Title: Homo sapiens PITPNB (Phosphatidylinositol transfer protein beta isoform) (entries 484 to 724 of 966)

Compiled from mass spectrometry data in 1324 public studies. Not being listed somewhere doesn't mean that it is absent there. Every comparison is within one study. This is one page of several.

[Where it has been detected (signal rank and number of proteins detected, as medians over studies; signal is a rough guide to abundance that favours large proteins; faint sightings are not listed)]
- cardiac organoids	no. 1400 of 5000 (2 studies)
- pancreatic neuroendocrine neoplasm	no. 1700 of 7000 (1 study)
- pancreatic ductal adenocarcinoma xenograft (Homo sapiens with Mus musculus)	no. 1100 of 2800 (1 study)
- Caki-1 cells	no. 1100 of 2800 (2 studies, 990 to 1100)
- thrombus	no. 700 of 1200 (1 study)
- monocyte-derived macrophages	no. 1300 of 4300 (9 studies, middle half 1100 to 1600)
- lung tumor	no. 1400 of 4700 (5 studies, 890 to 2200)
- glioma stem cells	no. 1700 of 7000 (3 studies, 1400 to 2000)
- muscle-tendon tissue	no. 1100 of 3000 (1 study)
- colon	no. 1300 of 4400 (6 studies, 630 to 1800)
- Mono-Mac-6 cells	no. 1600 of 6000 (1 study)
- cerebral cortex	no. 1500 of 5500 (4 studies, 1400 to 1600)
- adipocytes	no. 1200 of 3700 (2 studies, 930 to 1600)
- 2102Ep cells	no. 1200 of 3200 (1 study)
- carotid artery	no. 950 of 2200 (1 study)
- AGS cells	no. 1500 of 5300 (3 studies)
- CD3+ T cells	no. 1100 of 3100 (1 study)
- Caco-2 cells	no. 1400 of 4500 (7 studies, 580 to 3400)
- infected red blood cells (Plasmodium falciparum with Homo sapiens)	no. 900 of 1900 (1 study)
- MD55A3 cells	no. 1800 of 7700 (1 study)
- SIG-M5 cells	no. 1600 of 5800 (1 study)
- SU.86.86 cells	no. 1800 of 7900 (1 study)
- DKFZ-BT40 cells	no. 1600 of 5600 (1 study)
- HFF-1 cells (Homo sapiens with Monkeypox virus)	no. 1100 of 3000 (1 study)
- colon cancer cells	no. 1600 of 6100 (1 study)
- gastric cancer cell lines	no. 1800 of 7500 (1 study)
- K562 cells	no. 1600 of 6000 (20 studies, middle half 980 to 1800)
- ovarian carcinoma	no. 1400 of 4400 (1 study)
- frontal lobe	no. 1100 of 3000 (1 study)
- H1688 cells	no. 970 of 2200 (1 study)
- RPE1 cells	no. 1300 of 3800 (4 studies, 1200 to 1400)
- LGG275 astrocytoma cells	no. 1500 of 5300 (1 study)
- neural stem cell spheroids	no. 1100 of 2600 (1 study)
- prostate cancer cells	no. 1900 of 8400 (2 studies, 1100 to 2700)
- cultured adipocytes	no. 1600 of 6000 (1 study)
- SW1463 cells	no. 2000 of 8600 (1 study)
- pericytes	no. 1700 of 6500 (1 study)
- thymus	no. 1200 of 3100 (1 study)
- temporal lobe	no. 1300 of 3800 (1 study)
- BT-20 cells	no. 1700 of 6000 (2 studies, 1600 to 1700)
- myotubes	no. 1300 of 3500 (2 studies, 1200 to 1400)
- KYSE-270 cells	no. 1900 of 8300 (1 study)
- MelJuSo cells	no. 1500 of 5000 (2 studies, 1100 to 1900)
- intermediate monocytes	no. 1400 of 4100 (1 study)
- myoblasts (Homo sapiens with Zika virus)	no. 1200 of 3300 (1 study)
- acute myeloid leukemia cells	no. 1400 of 4300 (1 study)
- HCT-15 cells	no. 1700 of 5900 (2 studies, 640 to 2700)
- CD8+ CAR-T cells	no. 1700 of 6400 (1 study)
- skull bone marrow	no. 1400 of 4300 (1 study)
- bone marrow stromal stem cells	no. 1300 of 3700 (1 study)
- Huh7 cells (Homo sapiens with Severe acute respiratory syndrome coronavirus 2)	no. 1700 of 5900 (2 studies, 1600 to 1800)
- HepG2 cells	no. 1700 of 6000 (20 studies, middle half 1200 to 2000)
- HPDE cells	no. 1100 of 2500 (1 study)
- pluripotent stem cell-derived neurons	no. 1400 of 4100 (1 study)
- KGN cells	no. 1400 of 4100 (3 studies, 1100 to 1600)
- vertebra bone marrow	no. 1600 of 5400 (1 study)
- low-grade serous ovarian carcinoma cell lines	no. 1600 of 5500 (1 study)
- SNU-475 cells	no. 700 of 1000 (1 study)
- iPSC-derived podocytes	no. 1300 of 3400 (1 study)
- skeletal muscle myotubes	no. 1300 of 3400 (2 studies, 1000 to 1600)
- blood neutrophils	no. 1400 of 3900 (8 studies, middle half 1100 to 1500)
- fibroblasts	no. 1700 of 5700 (6 studies, 960 to 2400)
- pancreatic cancer cell lines	no. 1300 of 3500 (1 study)
- NIH:OVCAR-3 cells	no. 1600 of 4900 (1 study)
- HFFF-TERT fibroblasts (Homo sapiens with human cytomegalovirus)	no. 1700 of 5800 (1 study)
- peripheral blood leukemia cells	no. 1700 of 5600 (3 studies, 1500 to 1900)
- bone marrow stromal cells	no. 1200 of 2800 (2 studies, 850 to 1500)
- BT-474 cells	no. 1700 of 5800 (4 studies, 810 to 1900)
- MM6 cells	no. 1700 of 5900 (1 study)
- AsPC-1 cells	no. 1400 of 4000 (3 studies, 1000 to 1900)
- skin	no. 1300 of 3400 (9 studies, middle half 800 to 1400)
- LNCaP cells	no. 1800 of 6100 (6 studies, 1200 to 2600)
- HK-2 cells	no. 1500 of 4600 (2 studies, 530 to 2500)
- reticulocytes	no. 770 of 1200 (1 study)
- low-density neutrophils	no. 1300 of 3200 (1 study)
- A375R cells	no. 1700 of 5600 (1 study)
- hepatocyte spheroids	no. 1300 of 3200 (3 studies, 1200 to 1600)
- meningioma	no. 1100 of 2100 (1 study)
- hepatocyte-like cells	no. 1300 of 3300 (1 study)
- colorectal tumor	no. 1400 of 4000 (5 studies, 1100 to 2800)
- pheochromocytoma cells	no. 1400 of 3600 (1 study)
- peripheral blood AML blasts	no. 1700 of 5500 (1 study)
- DU145 cells	no. 1800 of 6200 (2 studies, 1600 to 2000)
- 92-1 cells	no. 1200 of 2900 (1 study)
- exocrine pancreas	no. 1700 of 5800 (2 studies, 1100 to 2400)
- adrenal gland	no. 1800 of 6300 (3 studies, 1700 to 2000)
- podocytes	no. 1200 of 2700 (2 studies, 980 to 1400)
- soleus muscle	no. 1600 of 4700 (2 studies, 780 to 2400)
- Panc 10.05 cells	no. 1700 of 5500 (1 study)
- hTERT-BJ-5ta fibroblasts	no. 1100 of 2300 (1 study)
- medulloblastoma tumor	no. 2100 of 8300 (1 study)
- Tig120 fibroblasts	no. 1400 of 3500 (1 study)
- MDA-MB-436 cells	no. 940 of 1600 (1 study)
- HepAD38 cells	no. 1500 of 4400 (1 study)
- cytotrophoblast progenitor cells	no. 1300 of 2900 (1 study)
- liver metastasis	no. 2000 of 7000 (1 study)
- H9 embryonic stem cells	no. 1600 of 4600 (1 study)
- intestinal organoid monolayers (Homo sapiens with microbial community)	no. 1900 of 6300 (1 study)
- pancreas	no. 1600 of 4500 (5 studies, 1400 to 2400)
- brain organoids (Homo sapiens with Oropouche virus)	no. 1700 of 5200 (1 study)
- anus	no. 1200 of 2600 (1 study)
- iPSC-derived astrocytes	no. 1900 of 6800 (4 studies, 1100 to 3200)
- lung	no. 1500 of 4000 (6 studies, 940 to 1900)
- CD8+ T cell clones	no. 1300 of 2800 (1 study)
- iPSC-derived endothelial cells	no. 1900 of 6700 (1 study)
- granulosa cells	no. 1500 of 4000 (4 studies, 1200 to 2300)
- SK-MEL-239 cells	no. 1600 of 4700 (1 study)
- occipital artery	no. 1500 of 4200 (1 study)
- JeKo-1 cells	no. 1800 of 5500 (1 study)
- iPS cells	no. 1500 of 3800 (4 studies, 840 to 1500)
- cerebral organoids	no. 1800 of 5700 (8 studies, middle half 1300 to 2100)
- nasal epithelium ALI culture (Homo sapiens with Severe acute respiratory syndrome coronavirus 2)	no. 1600 of 4300 (1 study)
- neutrophils	no. 1300 of 3100 (4 studies, 730 to 1600)
- Huh7 cells (Homo sapiens with Zika virus)	no. 1000 of 1800 (1 study)
- HK-2 cells (Homo sapiens with Severe acute respiratory syndrome coronavirus 2)	no. 1600 of 4300 (1 study)
- monocytes (Homo sapiens with Zika virus)	no. 1300 of 2800 (1 study)
- UPMD2 cells	no. 1300 of 3200 (1 study)
- adipose-derived stem cells	no. 1300 of 3100 (1 study)
- A549-ACE2 cells (Homo sapiens with Severe acute respiratory syndrome-related coronavirus)	no. 1800 of 5700 (1 study)
- MNT-1 cells	no. 1800 of 5800 (2 studies, 1500 to 2100)
- PL45 cells	no. 1200 of 2500 (1 study)
- pancreatic stroma	no. 1100 of 2000 (1 study)
- H4 cells	no. 1700 of 5100 (1 study)
- brown adipocytes	no. 1300 of 3100 (1 study)
- enteroids	no. 1900 of 6300 (1 study)
- pericytes (Homo sapiens with Human immunodeficiency virus 1 with Severe acute respiratory syndrome coronavirus 2)	no. 2000 of 6500 (1 study)
- nasal epithelium ALI culture	no. 1600 of 4300 (1 study)
- left atrium	no. 1800 of 5300 (1 study)
- seminal vesicle	no. 1000 of 1800 (1 study)
- mural thrombus	no. 1000 of 1700 (1 study)
- myoblasts	no. 1300 of 2700 (2 studies, 1200 to 1300)
- sputum	no. 1000 of 1800 (1 study)
- white matter	no. 1500 of 3600 (3 studies, 1200 to 1900)
- LNCaP-abl cells	no. 1100 of 1900 (1 study)
- skull	no. 1600 of 4200 (2 studies, 1500 to 1700)
- gingival fibroblasts (Homo sapiens with Human alphaherpesvirus 1)	no. 1800 of 5200 (1 study)
- HEL cells	no. 1800 of 5500 (1 study)
- cortical neurons	no. 1100 of 2200 (1 study)
- T47D cells	no. 1800 of 5200 (6 studies, 1200 to 2500)
- Huh7 cells (Homo sapiens with Poliovirus)	no. 1000 of 1800 (1 study)
- EBC-1 cells	no. 2100 of 7100 (1 study)
- cerebellum	no. 1500 of 3700 (4 studies, 1100 to 2200)
- intestinal epithelial cell monolayers	no. 1800 of 5500 (1 study)
- iPSC-derived neural stem cells (Homo sapiens with Dengue virus)	no. 960 of 1500 (1 study)
- patient-derived glioblastoma cells	no. 1600 of 4100 (1 study)
- placenta	no. 990 of 1600 (3 studies, 780 to 1100)
- DKFZ-BT66 cells	no. 1900 of 5700 (1 study)
- monocytes	no. 1300 of 2900 (4 studies, 1100 to 1500)
- HFF-1 cells (Homo sapiens with Human betaherpesvirus 5)	no. 1800 of 5100 (1 study)
- aortic valve	no. 1600 of 3800 (1 study)
- iPSC-derived neural stem cells (Homo sapiens with Zika virus)	no. 970 of 1500 (1 study)
- circulating osteoprogenitor cells	no. 1300 of 2900 (1 study)
- olfactory mucosa	no. 1500 of 3300 (1 study)
- MKN cells	no. 1200 of 2200 (1 study)
- bone marrow reticulocytes	no. 1100 of 1700 (1 study)
- iPSC-derived cortical neurons	no. 1900 of 5500 (2 studies, 1200 to 2600)
- craniopharyngioma	no. 1800 of 5300 (1 study)
- melanoma	no. 2200 of 7300 (3 studies, 1100 to 2200)
- AML blasts	no. 1900 of 5800 (2 studies, 1800 to 2100)
- cardiac microtissue	no. 1500 of 3300 (1 study)
- pericytes (Homo sapiens with Severe acute respiratory syndrome coronavirus 2)	no. 2000 of 6500 (1 study)
- A549 cells (Homo sapiens with Severe acute respiratory syndrome coronavirus 2)	no. 1600 of 4100 (4 studies, 970 to 2100)
- monocyte-derived dendritic cells	no. 1200 of 2100 (1 study)
- CD8+ T cells	no. 1300 of 2600 (3 studies, 1000 to 1400)
- diffuse intrinsic pontine glioma cells	no. 1300 of 2600 (1 study)
- medulla oblongata	no. 1400 of 2900 (1 study)
- jejunal enteroids	no. 2100 of 6700 (1 study)
- high-grade glioma	no. 1700 of 4600 (1 study)
- patient-derived tumoroids	no. 2100 of 6600 (1 study)
- brain	no. 1800 of 4900 (4 studies, 840 to 2400)
- prostate	no. 1800 of 4700 (2 studies, 1200 to 2400)
- colon mucosa	no. 1600 of 3700 (4 studies, 1300 to 1800)
- dorsolateral prefrontal cortex	no. 1400 of 2800 (1 study)
- CFPAC-1 cells	no. 1200 of 2200 (2 studies, 1100 to 1300)
- CD34+ bone marrow cells	no. 1700 of 4100 (1 study)
- hippocampal graft (Homo sapiens with Mus musculus)	no. 2300 of 7600 (1 study)
- brainstem	no. 1700 of 4000 (1 study)
- ventricular zone	no. 1300 of 2600 (1 study)
- SGBS preadipocytes	no. 1300 of 2600 (1 study)
- epidermis	no. 1200 of 2300 (3 studies, 710 to 1300)
- liver sinusoidal endothelial cells	no. 2200 of 6800 (1 study)
- iPSC-derived neural stem cells	no. 1000 of 1500 (1 study)
- IGROV1 cells	no. 1900 of 5200 (1 study)
- midbrain organoids	no. 1800 of 4400 (2 studies, 1100 to 2400)
- visceral adipose tissue	no. 1300 of 2400 (2 studies, 1100 to 1400)
- UPMM3 cells	no. 1500 of 3200 (1 study)
- hepatocytes	no. 1600 of 3500 (7 studies, 950 to 2500)
- epithelial cells	no. 1400 of 2900 (1 study)
- epidermal keratinocytes	no. 1500 of 2900 (3 studies, 910 to 1600)
- interventricular septum	no. 2000 of 5400 (1 study)
- NUGC cells	no. 1300 of 2200 (1 study)
- right ventricle myocardium	no. 1400 of 2600 (1 study)
- colon organoids	no. 1600 of 3300 (3 studies, 1200 to 1700)
- olfactory neuroepithelial cells	no. 1500 of 2900 (1 study)
- bone marrow	no. 1700 of 3800 (2 studies, 1200 to 2200)
- macrophages	no. 1600 of 3600 (2 studies, 970 to 2300)
- umbilical cord blood	no. 1300 of 2200 (1 study)
- glioblastoma tumor	no. 1500 of 3100 (1 study)
- myocardium	no. 2100 of 6000 (1 study)
- CuFi-5 cells	no. 1700 of 3700 (1 study)
- carotid atherosclerotic plaque	no. 1500 of 3000 (2 studies, 560 to 2500)
- brainstem organoids	no. 1500 of 3000 (1 study)
- ES-2 cells	no. 1900 of 4800 (1 study)
- bone marrow leukemic blasts	no. 1300 of 2200 (1 study)
- H1975 cells	no. 1500 of 3000 (1 study)
- pancreatic tumor epithelium	no. 1600 of 3200 (1 study)
- HCC1937 cells	no. 1800 of 4100 (1 study)
- left ventricle	no. 2100 of 5600 (4 studies, 1400 to 2500)
- CHLA-266 cells	no. 1500 of 2700 (1 study)
- HepaRG cells	no. 1300 of 2200 (2 studies, 1100 to 1500)
- right atrium	no. 2000 of 5200 (2 studies, 2000 to 2100)
- colorectal adenoma	no. 2000 of 5200 (2 studies, 2000 to 2100)
- SUIT-2 cells	no. 1400 of 2300 (2 studies, 1200 to 1500)
- HPAF-II cells	no. 1500 of 2700 (3 studies, 860 to 1500)
- Huh7 cells (Homo sapiens with Dengue virus)	no. 1200 of 1800 (1 study)
- dermis	no. 1400 of 2500 (2 studies, 1400 to 1500)
- HSMM-C3 cells	no. 1800 of 4100 (1 study)
- colon goblet cells	no. 2300 of 6800 (1 study)
- H226 cells	no. 1600 of 3100 (1 study)
- breast tumor	no. 1900 of 4400 (6 studies, 1500 to 2500)
- melanoma tumor	no. 1500 of 2700 (1 study)
- blastocyst	no. 2200 of 5800 (1 study)
- UMRC-2 cells	no. 1400 of 2400 (1 study)
- temporal artery	no. 1900 of 4200 (1 study)
- differentiated neurons	no. 1600 of 3200 (1 study)
- JHOC-5 cells	no. 2400 of 6900 (2 studies, 1900 to 2900)
- mitral valve	no. 1600 of 3000 (1 study)
- induced hepatocytes	no. 2200 of 5900 (1 study)
- exocrine pancreas parenchyma	no. 1400 of 2500 (1 study)
- AMO-1 cells	no. 1800 of 3900 (2 studies, 1800 to 1900)
- choroid plexus organoids	no. 2300 of 6300 (1 study)
- HFE145 cells	no. 1400 of 2400 (1 study)
- transplanted colon organoids	no. 2000 of 4700 (1 study)
- pancreatic tumor stroma	no. 1300 of 1900 (1 study)
- HMC3 cells	no. 2700 of 8100 (2 studies, 2100 to 3300)
- fibroblastic foci	no. 1500 of 2700 (1 study)
- A549 cells (Homo sapiens with Human adenovirus C serotype 5)	no. 2200 of 5600 (1 study)
- anterior lens capsule	no. 2200 of 5500 (1 study)
- valve interstitial cells	no. 2600 of 7600 (1 study)
- OCI cells	no. 1600 of 2900 (1 study)
- left ventricle myocardium	no. 1600 of 2700 (2 studies, 1300 to 1900)